Title: LOC100802984 (Remorin C-terminal domain-containing protein), Glycine max

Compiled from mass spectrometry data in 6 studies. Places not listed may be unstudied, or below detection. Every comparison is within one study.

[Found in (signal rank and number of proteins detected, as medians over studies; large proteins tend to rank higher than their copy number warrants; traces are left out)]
tempeh (microbial community with Glycine max) — rank 200 of 1100 (1 study)
alternative protein food — rank 550 of 4300 (1 study)
tofu — rank 550 of 1300 (1 study)
root — rank 1300 of 5500 (1 study)
seed — rank 1200 of 3500 (1 study)
leaf — rank 2000 of 7200 (1 study)
radicle — rank 1300 of 3100 (1 study)